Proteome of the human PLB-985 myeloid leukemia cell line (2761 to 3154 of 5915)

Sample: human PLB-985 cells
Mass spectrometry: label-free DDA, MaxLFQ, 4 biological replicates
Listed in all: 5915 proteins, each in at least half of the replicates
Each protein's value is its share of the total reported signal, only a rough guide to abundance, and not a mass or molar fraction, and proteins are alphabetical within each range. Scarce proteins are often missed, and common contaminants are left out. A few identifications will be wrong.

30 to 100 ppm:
ABCC4 (ATP-binding cassette sub-family C member 4); ABRAXAS2 (BRISC complex subunit Abraxas 2); ABT1 (Activator of basal transcription 1); ACBD6 (Acyl-CoA-binding domain-containing protein 6); ACOT13 (Acyl-coenzyme A thioesterase 13); ADD3 (Gamma-adducin); AGL (Glycogen debranching enzyme); AK3 (GTP:AMP phosphotransferase AK3, mitochondrial); AKAP8L (A-kinase anchor protein 8-like); AKAP9 (A-kinase anchor protein 9); ANAPC7 (Anaphase-promoting complex subunit 7); AP3M1 (AP-3 complex subunit mu-1); AP3S1 (AP-3 complex subunit sigma-1); APIP (Methylthioribulose-1-phosphate dehydratase); ARF6 (ADP-ribosylation factor 6); ARFIP1 (Arfaptin-1); ARIH1 (E3 ubiquitin-protein ligase ARIH1); ARL6IP4 (ADP-ribosylation factor-like protein 6-interacting protein 4); ARMC8 (Armadillo repeat-containing protein 8); ARPP19 (cAMP-regulated phosphoprotein 19); ASPSCR1 (Tether containing UBX domain for GLUT4); ATP6AP2 (Renin receptor); ATRIP (ATR-interacting protein); ATRX (Transcriptional regulator ATRX).
BABAM1 (BRISC and BRCA1-A complex member 1); BAX (Apoptosis regulator BAX); BMI1 (Polycomb complex protein BMI-1); BRPF1 (Peregrin); C8orf33 (UPF0488 protein C8orf33); CA8 (Carbonic anhydrase-related protein); CALCOCO2 (Calcium-binding and coiled-coil domain-containing protein 2); CASP1 (Caspase-1); CASP3 (Caspase-3); CCDC137 (Coiled-coil domain-containing protein 137); CCDC51 (Mitochondrial potassium channel); CCDC93 (Coiled-coil domain-containing protein 93); CD81 (CD81 antigen); CDH13 (Cadherin-13); CDK5 (Cyclin-dependent kinase 5); CELF1 (CUGBP Elav-like family member 1); CHAF1B (Chromatin assembly factor 1 subunit B); CHCHD4 (Mitochondrial intermembrane space import and assembly protein 40); CHMP1A (Charged multivesicular body protein 1a); CIAO2B (Cytosolic iron-sulfur assembly component 2B); CNOT11 (CCR4-NOT transcription complex subunit 11); COA6 (Cytochrome c oxidase assembly factor 6 homolog); COG2 (Conserved oligomeric Golgi complex subunit 2); COG5 (Conserved oligomeric Golgi complex subunit 5).
CROCC (Rootletin); CTSB (Cathepsin B); CYBA (Cytochrome b-245 light chain); DCAF1 (DDB1- and CUL4-associated factor 1); DCP1A (mRNA-decapping enzyme 1A); DDX28 (Probable ATP-dependent RNA helicase DDX28); DECR1 (2,4-dienoyl-CoA reductase [(3E)-enoyl-CoA-producing], mitochondrial); DENR (Density-regulated protein); DHCR7 (7-dehydrocholesterol reductase); DMXL2 (DmX-like protein 2); DNAJB12 (DnaJ homolog subfamily B member 12); DYNC2H1 (Cytoplasmic dynein 2 heavy chain 1); EFL1 (Elongation factor-like GTPase 1); EHMT2 (Histone-lysine N-methyltransferase EHMT2); ERCC6L (DNA excision repair protein ERCC-6-like); EXOC8 (Exocyst complex component 8); EXOSC2 (Exosome complex component RRP4); EXOSC8 (Exosome complex component RRP43); EZH2 (Histone-lysine N-methyltransferase EZH2); FAR1 (Fatty acyl-CoA reductase 1); FASTKD2 (FAST kinase domain-containing protein 2, mitochondrial); FGD3 (FYVE, RhoGEF and PH domain-containing protein 3); FLAD1 (FAD synthase); FOCAD (Focadhesin).
GCLC (Glutamate--cysteine ligase catalytic subunit); GFM2 (Ribosome-releasing factor 2, mitochondrial); GID8 (Glucose-induced degradation protein 8 homolog); GLA (Alpha-galactosidase A); GNL1 (Guanine nucleotide-binding protein-like 1); GTF2B (Transcription initiation factor IIB); GTF2E2 (Transcription initiation factor IIE subunit beta); HAGH (Hydroxyacylglutathione hydrolase, mitochondrial); HEATR5B (HEAT repeat-containing protein 5B); HEXIM1 (Protein HEXIM1); HINT2 (Adenosine 5'-monophosphoramidase HINT2); HIP1R (Huntingtin-interacting protein 1-related protein); HMGN4 (High mobility group nucleosome-binding domain-containing protein 4); HPDL (4-hydroxyphenylpyruvate dioxygenase-like protein); IKBKB (Inhibitor of nuclear factor kappa-B kinase subunit beta); IL16 (Pro-interleukin-16); INF2 (Inverted formin-2); INTS5 (Integrator complex subunit 5); IRAG2 (Inositol 1,4,5-triphosphate receptor associated 2); ISCU (Iron-sulfur cluster assembly enzyme ISCU); KLHL6 (Kelch-like protein 6); KNTC1 (Kinetochore-associated protein 1); KRAS (GTPase KRas); LAIR1 (Leukocyte-associated immunoglobulin-like receptor 1).
LAMTOR3 (Ragulator complex protein LAMTOR3); LARP4 (La-related protein 4); LEO1 (RNA polymerase-associated protein LEO1); LIMD2 (LIM domain-containing protein 2); LRCH3 (DISP complex protein LRCH3); LRCH4 (Leucine-rich repeat and calponin homology domain-containing protein 4); MAP4K4 (Mitogen-activated protein kinase kinase kinase kinase 4); MARCKSL1 (MARCKS-related protein); MARK2 (Serine/threonine-protein kinase MARK2); MARS2 (Methionine--tRNA ligase, mitochondrial); MED1 (Mediator of RNA polymerase II transcription subunit 1); MGST3 (Glutathione S-transferase 3, mitochondrial); MLKL (Mixed lineage kinase domain-like protein); MMAB (Corrinoid adenosyltransferase MMAB); MMUT (Methylmalonyl-CoA mutase, mitochondrial); MPG (DNA-3-methyladenine glycosylase); MRPL10 (Large ribosomal subunit protein uL10m); MRPL18 (Large ribosomal subunit protein uL18m); MRPL2 (Large ribosomal subunit protein uL2m); MRPL40 (Large ribosomal subunit protein mL40); MRPL48 (Large ribosomal subunit protein mL48); MT-CO1 (Cytochrome c oxidase subunit 1); MYH14 (Myosin-14); NADSYN1 (Glutamine-dependent NAD(+) synthetase).
NBAS (NBAS subunit of NRZ tethering complex); NCOR2 (Nuclear receptor corepressor 2); NDC1 (Nucleoporin NDC1); NDST1 (Bifunctional heparan sulfate N-deacetylase/N-sulfotransferase 1); NDUFA12 (NADH dehydrogenase [ubiquinone] 1 alpha subcomplex subunit 12); NDUFA2 (NADH dehydrogenase [ubiquinone] 1 alpha subcomplex subunit 2); NDUFA6 (NADH dehydrogenase [ubiquinone] 1 alpha subcomplex subunit 6); NDUFAF7 (Protein arginine methyltransferase NDUFAF7, mitochondrial); NDUFB4 (NADH dehydrogenase [ubiquinone] 1 beta subcomplex subunit 4); NDUFS5 (NADH dehydrogenase [ubiquinone] iron-sulfur protein 5); NHLRC2 (NHL repeat-containing protein 2); NMI (N-myc-interactor); NOP9 (Nucleolar protein 9); NSD2 (Histone-lysine N-methyltransferase NSD2); NTMT1 (N-terminal Xaa-Pro-Lys N-methyltransferase 1); NUCB1 (Nucleobindin-1); NUDT9 (ADP-ribose pyrophosphatase, mitochondrial); OTUD6B (Deubiquitinase OTUD6B); PALS2 (Protein PALS2); PCNT (Pericentrin); PDCD2L (Programmed cell death protein 2-like); PIH1D1 (PIH1 domain-containing protein 1); PITHD1 (PITH domain-containing protein 1); PLK1 (Serine/threonine-protein kinase PLK1).
PNKP (Bifunctional polynucleotide phosphatase/kinase); POLR2I (DNA-directed RNA polymerase II subunit RPB9); POLR3A (DNA-directed RNA polymerase III subunit RPC1); PPCS (Phosphopantothenate--cysteine ligase); PPM1F (Protein phosphatase 1F); PPME1 (Protein phosphatase methylesterase 1); PPP1R18 (Phostensin); PPP4R1 (Serine/threonine-protein phosphatase 4 regulatory subunit 1); PPWD1 (Peptidylprolyl isomerase domain and WD repeat-containing protein 1); PRKCB (Protein kinase C beta type); PRMT3 (Protein arginine N-methyltransferase 3); PRP4K (Serine/threonine-protein kinase PRP4 homolog); PRPSAP1 (Phosphoribosyl pyrophosphate synthase-associated protein 1); PTCD1 (Pentatricopeptide repeat-containing protein 1, mitochondrial); PTGR3 (Prostaglandin reductase 3); PYM1 (Partner of Y14 and mago); QTRT1 (Queuine tRNA-ribosyltransferase catalytic subunit 1); QTRT2 (Queuine tRNA-ribosyltransferase accessory subunit 2); RAB4A (Ras-related protein Rab-4A); RABEP1 (Rab GTPase-binding effector protein 1); RACGAP1 (Rac GTPase-activating protein 1); RASSF2 (Ras association domain-containing protein 2); RBIS (Ribosomal biogenesis factor); RBM12B (RNA-binding protein 12B).
RBM5 (RNA-binding protein 5); RBM7 (RNA-binding protein 7); RCL1 (RNA 3'-terminal phosphate cyclase-like protein); RHOT1 (Mitochondrial Rho GTPase 1); RIOK1 (Serine/threonine-protein kinase RIO1); RNF214 (RING finger protein 214); RPS27L (Ribosomal protein eS27-like); RPUSD4 (Pseudouridylate synthase RPUSD4, mitochondrial); RSF1 (Remodeling and spacing factor 1); RUNX1 (Runt-related transcription factor 1); S100P (Protein S100-P); SEC11C (Signal peptidase complex catalytic subunit SEC11C); SFSWAP (Splicing factor, suppressor of white-apricot homolog); SFXN4 (Sideroflexin-4); SHC1 (SHC-transforming protein 1); SKAP2 (Src kinase-associated phosphoprotein 2); SLC2A1 (Solute carrier family 2, facilitated glucose transporter member 1); SLU7 (Pre-mRNA-splicing factor SLU7); SMYD5 (Protein-lysine N-trimethyltransferase SMYD5); SPI1 (Transcription factor PU.1); SREK1 (Splicing regulatory glutamine/lysine-rich protein 1); SRFBP1 (Serum response factor-binding protein 1); SRSF4 (Serine/arginine-rich splicing factor 4); STAG1 (Cohesin subunit SA-1).
STAM (Signal transducing adapter molecule 1); SYNGR2 (Synaptogyrin-2); TACC1 (Transforming acidic coiled-coil-containing protein 1); TACO1 (Translational activator of cytochrome c oxidase 1); TAPBP (Tapasin); TATDN1 (Deoxyribonuclease TATDN1); THUMPD3 (tRNA (guanine(6)-N(2))-methyltransferase THUMP3); TIMM21 (Mitochondrial import inner membrane translocase subunit Tim21); TLE3 (Transducin-like enhancer protein 3); TMED3 (Transmembrane emp24 domain-containing protein 3); TMEM165 (Putative divalent cation/proton antiporter TMEM165); TMEM30A (Cell cycle control protein 50A); TMEM63A (Mechanosensitive cation channel TMEM63A); TNFAIP8L2 (Tumor necrosis factor alpha-induced protein 8-like protein 2); TOE1 (Target of EGR1 protein 1); TRA2A (Transformer-2 protein homolog alpha); TRIM21 (E3 ubiquitin-protein ligase TRIM21); TRIM65 (E3 ubiquitin-protein ligase TRIM65); TRMT1L (tRNA (guanine(27)-N(2))-dimethyltransferase); TRMT61A (tRNA (adenine(58)-N(1))-methyltransferase catalytic subunit TRMT61A); UBE2G2 (Ubiquitin-conjugating enzyme E2 G2); UBE3C (Ubiquitin-protein ligase E3C); UFD1 (Ubiquitin recognition factor in ER-associated degradation protein 1); USP22 (Ubiquitin carboxyl-terminal hydrolase 22).
USP36 (Ubiquitin carboxyl-terminal hydrolase 36); USP47 (Ubiquitin carboxyl-terminal hydrolase 47); USP8 (Ubiquitin carboxyl-terminal hydrolase 8); VPS16 (Vacuolar protein sorting-associated protein 16 homolog); VPS33A (Vacuolar protein sorting-associated protein 33A); WAC (WW domain-containing adapter protein with coiled-coil); WASHC4 (WASH complex subunit 4); WDR26 (WD repeat-containing protein 26); WNK1 (Serine/threonine-protein kinase WNK1); WRNIP1 (ATPase WRNIP1); XYLT1 (Xylosyltransferase 1); YTHDC2 (3'-5' RNA helicase YTHDC2); ZEB2 (Zinc finger E-box-binding homeobox 2); ZNG1B (Zinc-regulated GTPase metalloprotein activator 1B).

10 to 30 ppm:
ACADSB (Short/branched chain specific acyl-CoA dehydrogenase, mitochondrial); ADPRS (ADP-ribosylhydrolase ARH3); AGTRAP (Type-1 angiotensin II receptor-associated protein); ANAPC5 (Anaphase-promoting complex subunit 5); ANKFY1 (Rabankyrin-5); ANKLE2 (Ankyrin repeat and LEM domain-containing protein 2); ANKRD22 (Ankyrin repeat domain-containing protein 22); APAF1 (Apoptotic protease-activating factor 1); APOBEC3C (DNA dC->dU-editing enzyme APOBEC-3C); ARFGEF2 (Brefeldin A-inhibited guanine nucleotide-exchange protein 2); ARL1 (ADP-ribosylation factor-like protein 1); ARMC1 (Armadillo repeat-containing protein 1); ARMT1 (Damage-control phosphatase ARMT1); BABAM2 (BRISC and BRCA1-A complex member 2); BCL2L13 (Bcl-2-like protein 13); BLM (RecQ-like DNA helicase BLM).
BNIP1 (Vesicle transport protein SEC20); CAST (Calpastatin); CD2BP2 (CD2 antigen cytoplasmic tail-binding protein 2); CDC27 (Cell division cycle protein 27 homolog); CEP350 (Centrosome-associated protein 350); CEP43 (Centrosomal protein 43); CGAS (Cyclic GMP-AMP synthase); CHD8 (Chromodomain-helicase-DNA-binding protein 8); CHEK1 (Serine/threonine-protein kinase Chk1); CLGN (Calmegin); CLPTM1L (Lipid scramblase CLPTM1L); CNOT10 (CCR4-NOT transcription complex subunit 10); COMMD4 (COMM domain-containing protein 4); COQ5 (2-methoxy-6-polyprenyl-1,4-benzoquinol methylase, mitochondrial); CUL5 (Cullin-5); CYFIP2 (Cytoplasmic FMR1-interacting protein 2).
DAGLB (Diacylglycerol lipase-beta); DBT (Lipoamide acyltransferase component of branched-chain alpha-keto acid dehydrogenase complex, mitochondrial); DRG2 (Developmentally-regulated GTP-binding protein 2); DUSP12 (Dual specificity protein phosphatase 12); ECI2 (Enoyl-CoA delta isomerase 2); EED (Polycomb protein EED); EIF2D (Eukaryotic translation initiation factor 2D); EMC7 (Endoplasmic reticulum membrane protein complex subunit 7); EP400 (E1A-binding protein p400); ERAP2 (Endoplasmic reticulum aminopeptidase 2); ETFDH (Electron transfer flavoprotein-ubiquinone oxidoreductase, mitochondrial); EXOC1 (Exocyst complex component 1); EXOSC3 (Exosome complex component RRP40); F11R (Junctional adhesion molecule A); FAHD1 (Oxaloacetate tautomerase FAHD1, mitochondrial); FLYWCH2 (FLYWCH family member 2).
FNDC3B (Fibronectin type III domain-containing protein 3B); GFI1 (Zinc finger protein Gfi-1); GGA1 (ADP-ribosylation factor-binding protein GGA1); GGT1 (Glutathione hydrolase 1 proenzyme); GMPR2 (GMP reductase 2); GNAQ (Guanine nucleotide-binding protein G(q) subunit alpha); GPAA1 (GPI-anchor transamidase component GPAA1); GSDMD (Gasdermin-D); GSK3B (Glycogen synthase kinase-3 beta); GTF2E1 (General transcription factor IIE subunit 1); HDDC2 (5'-deoxynucleotidase HDDC2); HEBP2 (Heme-binding protein 2); HECTD1 (E3 ubiquitin-protein ligase HECTD1); HSBP1 (Heat shock factor-binding protein 1); HTT (Huntingtin); KAT7 (Histone acetyltransferase KAT7).
KIF23 (Kinesin-like protein KIF23); KIFBP (KIF-binding protein); KMT2A (Histone-lysine N-methyltransferase 2A); LSM2 (U6 snRNA-associated Sm-like protein LSm2); LZIC (Protein LZIC); MAP3K7 (Mitogen-activated protein kinase kinase kinase 7); MGAT2 (Alpha-1,6-mannosyl-glycoprotein 2-beta-N-acetylglucosaminyltransferase); MIA2 (Melanoma inhibitory activity protein 2); MLH1 (DNA mismatch repair protein Mlh1); MON2 (Protein MON2 homolog); MORF4L2 (Mortality factor 4-like protein 2); MRPL16 (Large ribosomal subunit protein uL16m); MRPL20 (Large ribosomal subunit protein bL20m); MRPL54 (Large ribosomal subunit protein mL54); MRPS11 (Small ribosomal subunit protein uS11m); MRPS15 (Small ribosomal subunit protein uS15m).
MRPS17 (Small ribosomal subunit protein uS17m); MSI2 (RNA-binding protein Musashi homolog 2); MTR (Methionine synthase); NAGK (N-acetyl-D-glucosamine kinase); NCF2 (Neutrophil cytosol factor 2); NDUFAF1 (Complex I intermediate-associated protein 30, mitochondrial); NDUFB5 (NADH dehydrogenase [ubiquinone] 1 beta subcomplex subunit 5, mitochondrial); NELFE (Negative elongation factor E); NIBAN2 (Protein Niban 2); NIPSNAP1 (Protein NipSnap homolog 1); NUBP1 (Cytosolic Fe-S cluster assembly factor NUBP1); OCIAD2 (OCIA domain-containing protein 2); ORC2 (Origin recognition complex subunit 2); ORC3 (Origin recognition complex subunit 3); PAXBP1 (PAX3- and PAX7-binding protein 1); PCYT1A (Choline-phosphate cytidylyltransferase A).
PDLIM5 (PDZ and LIM domain protein 5); PEX19/DCAF8 (Peroxisomal biogenesis factor 19); PGM3 (Phosphoacetylglucosamine mutase); PIGK (GPI-anchor transamidase); PLCB3 (1-phosphatidylinositol 4,5-bisphosphate phosphodiesterase beta-3); PLIN2 (Perilipin-2); POLD3 (DNA polymerase delta subunit 3); POLR1F (DNA-directed RNA polymerase I subunit RPA43); PPP4C (Serine/threonine-protein phosphatase 4 catalytic subunit); PRKRA (Interferon-inducible double-stranded RNA-dependent protein kinase activator A); PRPSAP2 (Phosphoribosyl pyrophosphate synthase-associated protein 2); PTP4A2 (Protein tyrosine phosphatase type IVA 2); PTPRE (Receptor-type tyrosine-protein phosphatase epsilon); PTPRJ (Receptor-type tyrosine-protein phosphatase eta); QSOX2 (Sulfhydryl oxidase 2); RAB3D (Ras-related protein Rab-3D).
RAB5A (Ras-related protein Rab-5A); RANBP9 (Ran-binding protein 9); RBPJ (Recombining binding protein suppressor of hairless); RFT1 (Man(5)GlcNAc(2)-PP-dolichol translocation protein RFT1); RILPL2 (RILP-like protein 2); RMDN3 (Regulator of microtubule dynamics protein 3); RNGTT (mRNA-capping enzyme); RPF1 (Ribosome production factor 1); SAP30BP (SAP30-binding protein); SCD (Stearoyl-CoA desaturase); SCLY (Selenocysteine lyase); SCO1 (Protein SCO1 homolog, mitochondrial); SEC23A (Protein transport protein Sec23A); SEC24A (Protein transport protein Sec24A); SH3GL1 (Endophilin-A2); SIGMAR1 (Sigma non-opioid intracellular receptor 1).
SLC7A5 (Large neutral amino acids transporter small subunit 1); SLFN11 (Schlafen family member 11); SLX9 (Ribosome biogenesis protein SLX9 homolog); SMAP2 (Stromal membrane-associated protein 2); SNAP29 (Synaptosomal-associated protein 29); SNAPIN (SNARE-associated protein Snapin); SNX12 (Sorting nexin-12); SRGAP2 (SLIT-ROBO Rho GTPase-activating protein 2); TBC1D2B (TBC1 domain family member 2B); TBK1 (Serine/threonine-protein kinase TBK1); TDP2 (Tyrosyl-DNA phosphodiesterase 2); TES (Testin); TIMM8A (Mitochondrial import inner membrane translocase subunit Tim8 A); TMEM205 (Transmembrane protein 205); TNKS1BP1 (182 kDa tankyrase-1-binding protein); TOPBP1 (DNA topoisomerase 2-binding protein 1).
TOR1AIP2 (Torsin-1A-interacting protein 2); TRAF2 (TNF receptor-associated factor 2); TRIM27 (Zinc finger protein RFP); TRMT5 (tRNA (guanine(37)-N(1))-methyltransferase); UBE2E2 (Ubiquitin-conjugating enzyme E2 E2); UBQLN2 (Ubiquilin-2); UNC93B1 (Protein unc-93 homolog B1); UTP23 (rRNA-processing protein UTP23 homolog); UTP25 (U3 small nucleolar RNA-associated protein 25 homolog); VAC14 (Protein VAC14 homolog); VAMP7 (Vesicle-associated membrane protein 7); VKORC1 (Vitamin K epoxide reductase complex subunit 1); VPS13C (Intermembrane lipid transfer protein VPS13C); VPS18 (Vacuolar protein sorting-associated protein 18 homolog); ZFAND1 (AN1-type zinc finger protein 1); ZFP91 (E3 ubiquitin-protein ligase ZFP91).
ZMYM4 (Zinc finger MYM-type protein 4); ZMYND8 (MYND-type zinc finger-containing chromatin reader ZMYND8); ZNF280C (Zinc finger protein 280C); ZNF451 (E3 SUMO-protein ligase ZNF451).